# PGRP-SD (Peptidoglycan-recognition protein SD) in Drosophila melanogaster

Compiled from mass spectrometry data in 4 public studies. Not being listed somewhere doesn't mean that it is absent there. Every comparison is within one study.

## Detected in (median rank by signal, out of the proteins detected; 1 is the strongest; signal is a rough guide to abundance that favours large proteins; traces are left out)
• prepupa	rank 1100 of 6900 (1 study)
• larva	rank 1900 of 5100 (2 studies, 1400 to 2400)

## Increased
• salm knockdown vs wild type — indirect flight muscles of adult Drosophila melanogaster — 1.6-fold (n=2)

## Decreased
• Lsp2 RNAi vs lacZ RNAi control — adult female Drosophila melanogaster at day 4 — 1.6-fold (n=6)
• Lsp2 knockdown vs control — Drosophila melanogaster prepupae — 1.8-fold (n=6)

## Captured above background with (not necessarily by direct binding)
• Golgi Mgat2-TurboID vs lacZ control without TurboID — biotinylated proteins pulled down from larval hemolymph of Drosophila melanogaster expressing a biotin ligase in the fat body — 52-fold (n=3)
• Golgi Mgat2-TurboID vs cytosolic V5-TurboID — biotinylated proteins pulled down from larval hemolymph of Drosophila melanogaster expressing a biotin ligase in the fat body — 120-fold (n=3)
• ER BirA*G3-ER vs lacZ control without TurboID — biotinylated proteins pulled down from larval hemolymph of Drosophila melanogaster expressing a biotin ligase in the fat body — 6.1-fold (n=3)